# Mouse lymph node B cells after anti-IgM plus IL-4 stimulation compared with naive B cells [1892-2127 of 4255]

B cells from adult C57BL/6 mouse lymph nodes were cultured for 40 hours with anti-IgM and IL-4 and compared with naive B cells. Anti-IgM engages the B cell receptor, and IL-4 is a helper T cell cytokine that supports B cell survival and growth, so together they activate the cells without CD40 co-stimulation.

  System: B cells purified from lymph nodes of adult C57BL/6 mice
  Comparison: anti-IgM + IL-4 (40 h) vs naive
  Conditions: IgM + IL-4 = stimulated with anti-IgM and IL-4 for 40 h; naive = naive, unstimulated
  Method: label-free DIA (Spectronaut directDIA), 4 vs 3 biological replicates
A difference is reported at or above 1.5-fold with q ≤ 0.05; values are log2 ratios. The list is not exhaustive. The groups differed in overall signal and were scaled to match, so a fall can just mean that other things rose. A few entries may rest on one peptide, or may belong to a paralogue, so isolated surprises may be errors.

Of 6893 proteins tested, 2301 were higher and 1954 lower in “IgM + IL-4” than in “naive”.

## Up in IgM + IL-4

| gene | log2 ratio | same direction in | q |
| --- | --- | --- | --- |
| Sos1 | +1.5 | 4/4 | 3e-05 |
| Ifrd2 | +1.5 | 4/4 | 1e-05 |
| Acaca | +1.5 | 4/4 | 8e-07 |
| Aars1 | +1.5 | 4/4 | 6e-08 |
| Cdk6 | +1.5 | 4/4 | 0.002 |
| Cmtr2 | +1.5 | 4/4 | 0.02 |
| Med11 | +1.5 | 4/4 | 0.008 |
| Iars1 | +1.5 | 4/4 | 6e-08 |
| Rpl36a | +1.5 | 4/4 | 1e-06 |
| Eprs1 | +1.5 | 4/4 | 8e-08 |
| Rpap1 | +1.5 | 4/4 | 0.0004 |
| Pdxdc1 | +1.5 | 4/4 | 4e-06 |
| Nup62 | +1.5 | 4/4 | 9e-07 |
| Glipr2 | +1.5 | 4/4 | 0.0001 |
| Psmb6 | +1.5 | 4/4 | 8e-06 |
| Nop14 | +1.5 | 4/4 | 6e-07 |
| Htatip2 | +1.5 | 4/4 | 7e-05 |
| Nol8 | +1.5 | 4/4 | 1e-06 |
| Ppp1r35 | +1.5 | 4/4 | 0.008 |
| Igsf8 | +1.5 | 4/4 | 0.02 |
| Ndc1 | +1.5 | 4/4 | 1e-05 |
| Atad1 | +1.5 | 4/4 | 5e-07 |
| Cinp | +1.5 | 4/4 | 0.02 |
| Rpl13 | +1.5 | 4/4 | 5e-06 |
| Gadd45gip1 | +1.5 | 4/4 | 1e-05 |
| Pgam1 | +1.5 | 4/4 | 7e-06 |
| Nbn | +1.5 | 4/4 | 3e-06 |
| G3bp1 | +1.5 | 4/4 | 1e-06 |
| Wdr48 | +1.5 | 4/4 | 5e-07 |
| Kifbp | +1.5 | 4/4 | 5e-06 |
| Smarcad1 | +1.5 | 4/4 | 4e-06 |
| Atp1b3 | +1.5 | 4/4 | 1e-06 |
| Rpl28 | +1.5 | 4/4 | 6e-07 |
| Isyna1 | +1.5 | 4/4 | 1e-06 |
| Ufm1 | +1.5 | 4/4 | 1e-05 |
| Cep131 | +1.5 | 4/4 | 4e-05 |
| Cln5 | +1.5 | 4/4 | 2e-05 |
| Ppa1 | +1.5 | 4/4 | 9e-06 |
| Polr1e | +1.5 | 4/4 | 5e-05 |
| Ass1 | +1.5 | 4/4 | 1e-06 |
| Rusc1 | +1.5 | 4/4 | 1e-05 |
| Spart | +1.5 | 4/4 | 1e-05 |
| Fhl3 | +1.5 | 4/4 | 1e-06 |
| R3hdm1 | +1.5 | 4/4 | 0.0006 |
| Phyh | +1.5 | 4/4 | 0.001 |
| Impa2 | +1.5 | 4/4 | 9e-05 |
| Trafd1 | +1.5 | 4/4 | 0.0001 |
| Mrpl34 | +1.5 | 4/4 | 8e-06 |
| Polr1a | +1.5 | 4/4 | 1e-06 |
| Noc2l | +1.5 | 4/4 | 2e-06 |
| Paox | +1.5 | 4/4 | 5e-06 |
| Vti1a | +1.5 | 4/4 | 0.02 |
| Nob1 | +1.5 | 4/4 | 8e-06 |
| Zfp91 | +1.5 | 4/4 | 0.002 |
| Timm8a1 | +1.5 | 4/4 | 0.0007 |
| Mlh1 | +1.5 | 4/4 | 3e-06 |
| Pld3 | +1.5 | 4/4 | 0.0003 |
| Ciao2b | +1.5 | 4/4 | 0.0004 |
| Tfpt | +1.5 | 4/4 | 0.004 |
| Mrpl12 | +1.5 | 4/4 | 6e-07 |
| Txndc5 | +1.5 | 4/4 | 6e-06 |
| Pank3 | +1.5 | 4/4 | 0.0007 |
| Hmgn3 | +1.5 | 4/4 | 4e-05 |
| Med22 | +1.5 | 4/4 | 3e-05 |
| Irf8 | +1.5 | 4/4 | 1e-05 |
| Hax1 | +1.5 | 4/4 | 4e-05 |
| Csnk1d | +1.5 | 4/4 | 2e-06 |
| Mtf2 | +1.5 | 4/4 | 0.0002 |
| Rab31 | +1.5 | 4/4 | 0.01 |
| Helz | +1.5 | 4/4 | 0.0007 |
| Tubb2a | +1.5 | 4/4 | 2e-07 |
| Taf12 | +1.5 | 4/4 | 0.003 |
| Pdf | +1.5 | 4/4 | 0.0004 |
| Ttn | +1.5 | 4/4 | 0.0008 |
| Klhl18 | +1.5 | 4/4 | 0.02 |
| Wdr90 | +1.5 | 4/4 | 0.0004 |
| Pa2g4 | +1.5 | 4/4 | 1e-07 |
| Znf654 | +1.5 | 4/4 | 0.01 |
| Tbl2 | +1.5 | 4/4 | 7e-07 |
| Gspt1 | +1.5 | 4/4 | 1e-07 |
| Lamtor5 | +1.5 | 4/4 | 0.004 |
| Zfp2 | +1.5 | 4/4 | 0.0006 |
| Zdhhc13 | +1.5 | 4/4 | 1e-05 |
| Egr3 | +1.5 | 4/4 | 3e-05 |
| Hsp90ab1 | +1.5 | 4/4 | 2e-07 |
| Tpi1 | +1.5 | 4/4 | 0.0003 |
| Lias | +1.5 | 4/4 | 4e-05 |
| Spen | +1.5 | 4/4 | 6e-06 |
| Rps6 | +1.5 | 4/4 | 2e-07 |
| Lag3 | +1.5 | 4/4 | 9e-05 |
| Ascc3 | +1.4 | 4/4 | 3e-05 |
| Zfand5 | +1.4 | 4/4 | 0.0002 |
| Pcyt2 | +1.4 | 4/4 | 2e-06 |
| Nmt1 | +1.4 | 4/4 | 0.0002 |
| Nifk | +1.4 | 4/4 | 2e-06 |
| Stat5b | +1.4 | 4/4 | 5e-07 |
| Carnmt1 | +1.4 | 4/4 | 3e-06 |
| Uri1 | +1.4 | 4/4 | 1e-05 |
| Mnat1 | +1.4 | 4/4 | 6e-06 |
| Dnajc2 | +1.4 | 4/4 | 5e-06 |
| Slc25a10 | +1.4 | 4/4 | 7e-06 |
| Nptn | +1.4 | 4/4 | 2e-05 |
| Sdf2l1 | +1.4 | 4/4 | 3e-05 |
| Rps26 | +1.4 | 4/4 | 5e-06 |
| Tbc1d22b | +1.4 | 4/4 | 0.0001 |
| Ifitm3 | +1.4 | 2/2 | 0.02 |
| Irf4 | +1.4 | 4/4 | 2e-06 |
| Bag6 | +1.4 | 4/4 | 4e-07 |
| Dvl2 | +1.4 | 4/4 | 0.0008 |
| Rfc4 | +1.4 | 4/4 | 6e-07 |
| Dicer1 | +1.4 | 4/4 | 1e-05 |
| Pygo2 | +1.4 | 4/4 | 0.004 |
| Mrpl2 | +1.4 | 4/4 | 1e-06 |
| Clptm1 | +1.4 | 4/4 | 1e-05 |
| Trip4 | +1.4 | 4/4 | 0.0002 |
| Ptrhd1 | +1.4 | 4/4 | 6e-05 |
| Sfr1 | +1.4 | 4/4 | 1e-05 |
| Mrpl50 | +1.4 | 4/4 | 0.0002 |

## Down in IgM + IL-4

| gene name | log2 ratio | same direction in | q |
| --- | --- | --- | --- |
| Pknox1 | -1.5 | 4/4 | 5e-05 |
| ODAD3 | -1.5 | 4/4 | 0.002 |
| Gga2 | -1.5 | 4/4 | 6e-06 |
| Rdx | -1.5 | 4/4 | 1e-06 |
| Add1 | -1.5 | 4/4 | 1e-06 |
| Uck1 | -1.5 | 4/4 | 1e-06 |
| Pbxip1 | -1.5 | 4/4 | 0.002 |
| Stk17b | -1.5 | 4/4 | 6e-07 |
| Bphl | -1.5 | 4/4 | 2e-06 |
| Wdr91 | -1.5 | 4/4 | 6e-07 |
| Irak4 | -1.5 | 4/4 | 2e-05 |
| Rufy1 | -1.5 | 4/4 | 3e-06 |
| Ptbp3 | -1.5 | 4/4 | 1e-07 |
| Prkag2 | -1.5 | 4/4 | 0.004 |
| Lnpep | -1.5 | 4/4 | 1e-06 |
| Pank2 | -1.5 | 4/4 | 3e-05 |
| Dis3l | -1.5 | 4/4 | 1e-05 |
| Capns1 | -1.5 | 4/4 | 0.001 |
| Ago2 | -1.5 | 4/4 | 2e-07 |
| Syne3 | -1.5 | 4/4 | 2e-06 |
| Hacd3 | -1.5 | 4/4 | 6e-07 |
| Pdpr | -1.5 | 4/4 | 8e-07 |
| Mpp1 | -1.5 | 4/4 | 9e-07 |
| Smarcc2 | -1.5 | 4/4 | 8e-06 |
| Nfyc | -1.5 | 4/4 | 1e-06 |
| Grk6 | -1.5 | 4/4 | 0.0007 |
| Vars2 | -1.5 | 4/4 | 0.0002 |
| Prkar1a | -1.5 | 4/4 | 2e-06 |
| Lcp1 | -1.5 | 4/4 | 2e-07 |
| Wdr81 | -1.5 | 4/4 | 9e-07 |
| P01647 | -1.5 | 4/4 | 0.0001 |
| Gstp1 | -1.5 | 4/4 | 2e-06 |
| Abhd17a | -1.5 | 4/4 | 5e-05 |
| Dock11 | -1.5 | 4/4 | 2e-07 |
| Eci1 | -1.5 | 4/4 | 2e-07 |
| Kmo | -1.5 | 4/4 | 0.005 |
| Gabpb2 | -1.5 | 4/4 | 3e-06 |
| Nceh1 | -1.5 | 4/4 | 1e-05 |
| Khnyn | -1.5 | 4/4 | 2e-05 |
| Mlycd | -1.5 | 4/4 | 2e-05 |
| Tmub1 | -1.5 | 4/4 | 0.0007 |
| Inpp5f | -1.5 | 4/4 | 3e-05 |
| Bcl3 | -1.5 | 4/4 | 0.0001 |
| Idnk | -1.5 | 4/4 | 0.002 |
| P01644 | -1.5 | 4/4 | 5e-05 |
| Ciz1 | -1.5 | 4/4 | 2e-05 |
| Def6 | -1.5 | 4/4 | 1e-05 |
| Depdc5 | -1.5 | 4/4 | 5e-05 |
| Znf653 | -1.5 | 3/3 | 0.03 |
| Mgmt | -1.5 | 4/4 | 2e-05 |
| Cnpy4 | -1.5 | 4/4 | 2e-06 |
| Itpkb | -1.5 | 4/4 | 0.0005 |
| H2bc7 | -1.5 | 4/4 | 2e-06 |
| Gpr155 | -1.5 | 4/4 | 0.006 |
| Armt1 | -1.5 | 4/4 | 1e-06 |
| Actr3b | -1.5 | 4/4 | 0.0009 |
| Tlr9 | -1.5 | 4/4 | 2e-05 |
| Cntrob | -1.5 | 4/4 | 0.01 |
| Fah | -1.5 | 4/4 | 0.0001 |
| Atp6v0a2 | -1.5 | 4/4 | 9e-06 |
| Phf20l1 | -1.5 | 4/4 | 0.003 |
| P01670 | -1.5 | 4/4 | 0.0003 |
| Ferry3 | -1.5 | 4/4 | 9e-05 |
| Stard3 | -1.5 | 4/4 | 7e-05 |
| Ube2i | -1.5 | 4/4 | 2e-07 |
| Rac1 | -1.5 | 4/4 | 7e-07 |
| Lyz1 | -1.5 | 3/3 | 0.01 |
| Agap2 | -1.4 | 4/4 | 3e-06 |
| Sdr39u1 | -1.4 | 4/4 | 4e-06 |
| Abhd17b | -1.4 | 4/4 | 8e-05 |
| Rab2b | -1.4 | 4/4 | 0.0003 |
| Ankrd13a | -1.4 | 4/4 | 8e-07 |
| Arpc3 | -1.4 | 4/4 | 1e-07 |
| Ptpa | -1.4 | 4/4 | 3e-06 |
| Arf2 | -1.4 | 3/3 | 0.04 |
| Eml2 | -1.4 | 4/4 | 3e-06 |
| Glud1 | -1.4 | 4/4 | 3e-07 |
| Pbx2 | -1.4 | 4/4 | 0.0003 |
| Tmem175 | -1.4 | 4/4 | 0.0001 |
| Ppil4 | -1.4 | 4/4 | 1e-05 |
| Crlf3 | -1.4 | 4/4 | 1e-05 |
| Impa1 | -1.4 | 4/4 | 3e-07 |
| Stard5 | -1.4 | 4/4 | 0.0002 |
| Pgs1 | -1.4 | 4/4 | 0.0002 |
| Epc1 | -1.4 | 4/4 | 0.0004 |
| Tmod3 | -1.4 | 4/4 | 3e-06 |
| Prkag1 | -1.4 | 4/4 | 6e-06 |
| Card6 | -1.4 | 4/4 | 0.001 |
| Lgals9 | -1.4 | 4/4 | 5e-05 |
| Ercc4 | -1.4 | 4/4 | 3e-05 |
| Tmem201 | -1.4 | 4/4 | 2e-05 |
| Acap1 | -1.4 | 4/4 | 3e-07 |
| Prkrip1 | -1.4 | 4/4 | 0.0007 |
| Dapp1 | -1.4 | 4/4 | 2e-05 |
| Aida | -1.4 | 4/4 | 2e-05 |
| Sh3bp1 | -1.4 | 4/4 | 2e-05 |
| Dock2 | -1.4 | 4/4 | 3e-07 |
| Gimap6 | -1.4 | 4/4 | 0.0005 |
| Thap12 | -1.4 | 4/4 | 0.0003 |
| Cisd2 | -1.4 | 4/4 | 5e-07 |
| Borcs5 | -1.4 | 4/4 | 5e-06 |
| P18528 | -1.4 | 4/4 | 8e-05 |
| Pibf1 | -1.4 | 4/4 | 0.004 |
| Zmat1 | -1.4 | 4/4 | 0.02 |
| Fkbp11 | -1.4 | 4/4 | 0.0001 |
| Arpc5 | -1.4 | 4/4 | 4e-06 |
| Was | -1.4 | 4/4 | 3e-07 |
| Snx2 | -1.4 | 4/4 | 4e-07 |
| Sod2 | -1.4 | 4/4 | 2e-05 |
| Gpatch11 | -1.4 | 4/4 | 3e-05 |
| Ggct | -1.4 | 4/4 | 7e-07 |
| Brd9 | -1.4 | 4/4 | 2e-05 |
| Rhog | -1.4 | 4/4 | 6e-07 |
| Twf2 | -1.4 | 4/4 | 2e-06 |
| Hmgb2 | -1.4 | 4/4 | 5e-07 |
| Srd5a3 | -1.4 | 4/4 | 0.001 |
| Akr1b10 | -1.4 | 4/4 | 0.006 |
| Pafah1b2 | -1.4 | 4/4 | 0.0004 |